# CHLRE_03g149100v5, Citrate synthase, Chlamydomonas reinhardtii

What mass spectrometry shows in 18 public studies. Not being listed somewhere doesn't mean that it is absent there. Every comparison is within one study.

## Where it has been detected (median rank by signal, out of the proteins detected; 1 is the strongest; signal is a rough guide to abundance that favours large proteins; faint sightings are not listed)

- cultured cells — no. 130 of 2300 (15 studies, middle half 110 to 320)

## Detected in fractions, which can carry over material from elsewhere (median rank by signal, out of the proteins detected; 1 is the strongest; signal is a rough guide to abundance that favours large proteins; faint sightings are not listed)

- cultured cells, mitochondria — no. 12 of 600 (1 study)
- cultured cells, membranes — no. 38 of 1800 (1 study)
- cultured cells, thylakoids — no. 48 of 2200 (1 study)
- cultured cells, thylakoid membranes — no. 140 of 1300 (1 study)